# BTB/POZ domain-containing protein KCTD7 (KCTD7), Homo sapiens

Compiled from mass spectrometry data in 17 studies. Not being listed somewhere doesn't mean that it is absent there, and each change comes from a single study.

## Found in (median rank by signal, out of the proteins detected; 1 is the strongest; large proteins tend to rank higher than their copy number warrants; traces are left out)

• cerebral organoids	#3600 of 6100 (1 study)

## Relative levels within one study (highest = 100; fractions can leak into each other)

• Kasumi-2 cells 100, TANOUE cells 85, TALL-104 cells 81, MHH-CALL-3 cells 80, down to Kasumi-9 cells 18

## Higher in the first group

• ITM2B knockdown vs control, in migrasomes purified from human 786-O renal carcinoma cells: 1.9x (n=3)
• cortical organoids (IDMA medium) vs undifferentiated iPSCs, in 10-week cortical organoids differentiated from human induced pluripotent stem cells vs human induced pluripotent stem cells (UCLiOO017-A-1 line): quantified only in IDMA organoid (n=3)
• DMAG-17 (3 days) vs untreated, in proliferative early-passage human IMR90 lung fibroblasts: 1.9x (n=3)
• day 2 vs day 0 of neuronal differentiation, in H9 human embryonic stem cells differentiating into induced neurons by NGN2 induction: 1.4x (n=2)
• day 4 vs day 0 of neuronal differentiation, in H9 human embryonic stem cells differentiating into induced neurons by NGN2 induction: 1.5x (n=2)
• day 6 vs day 0 of neuronal differentiation, in H9 human embryonic stem cells differentiating into induced neurons by NGN2 induction: 2.7x (n=2)
• day 8 vs day 0 of neuronal differentiation, in H9 human embryonic stem cells differentiating into induced neurons by NGN2 induction: 4.2x (n=2); this study has 2 more such comparisons
• day 7 of neuronal induction vs undifferentiated iPSCs, in human iPSC-derived cells carrying doxycycline-inducible NGN2, cultured feeder-free: 7.3x (n=3)
• day 14 of neuronal induction vs undifferentiated iPSCs, in human iPSC-derived cells carrying doxycycline-inducible NGN2, cultured feeder-free: 7.9x (n=3)
• day 60 vs day 5 of maturation, wild type, in human iPSC-derived cardiomyocytes: quantified only in WT day 60 flat (n=3)
• day 60 vs day 5 of maturation, cTnC D65A mutant, in human iPSC-derived cardiomyocytes: quantified only in D65A day 60 flat (n=3)
• IFN-γ (48 h) vs no IFN-γ, both with PTP4A1 siRNA, in human NCI-H1944 lung adenocarcinoma cells: 1.3x (n=3)
• 10 µM TBBPA vs DMSO (8 days), in in vitro differentiated human SGBS adipocytes: 1.8x (n=4)
• 10 µM TBBPS vs DMSO (8 days), in in vitro differentiated human SGBS adipocytes: 2x (n=4)
• 10 µM TCBPA vs DMSO (8 days), in in vitro differentiated human SGBS adipocytes: 1.8x (n=4)
• 10 µM TCBPS vs DMSO (8 days), in in vitro differentiated human SGBS adipocytes: 2x (n=4)
• differentiated vs undifferentiated, wild type, in human SH-SY5Y neuroblastoma cells: quantified only in Diff WT (n=3)
• retinoic acid then retinoic acid plus TPA in 3% FBS for 6 days vs undifferentiated, in human SH-SY5Y neuroblastoma cells: 3.6x (n=3)

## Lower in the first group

• iPSC 201B7 vs parental dermal fibroblasts, in human induced pluripotent stem cells 201B7 vs human dermal fibroblasts HDF1388 in culture: quantified only in Fibroblasts (n=3)
• day 10 of neuronal differentiation vs undifferentiated iPSCs, in human KOLF2.1J iPSCs differentiated into neurons in culture: 2.2x (n=5)
• day 14 of neuronal differentiation vs undifferentiated iPSCs, in human KOLF2.1J iPSCs differentiated into neurons in culture: 2.5x (n=5)
• day 21 of neuronal differentiation vs undifferentiated iPSCs, in human KOLF2.1J iPSCs differentiated into neurons in culture: 2x (n=5)
• day 28 of neuronal differentiation vs undifferentiated iPSCs, in human KOLF2.1J iPSCs differentiated into neurons in culture: 2.7x (n=5)
• squamous cell carcinoma vs adenocarcinoma, in early-stage non-small cell lung cancer tumours: 1.4x (n=32)
• large cell carcinoma vs adenocarcinoma, in early-stage non-small cell lung cancer tumours: 1.3x (n=22)

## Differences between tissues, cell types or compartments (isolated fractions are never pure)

• membrane/organelle fraction vs cytosol, resting cells, in Homo sapiens CD4+ T cells: 3.9x lower (n=3)

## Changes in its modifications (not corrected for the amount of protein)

• T200 phosphorylation (Q96MP8): 30 min anti-IgM stimulation vs unstimulated, both with DMSO solvent, in human BL-2 Burkitt lymphoma cells: 1.5x higher (n=2)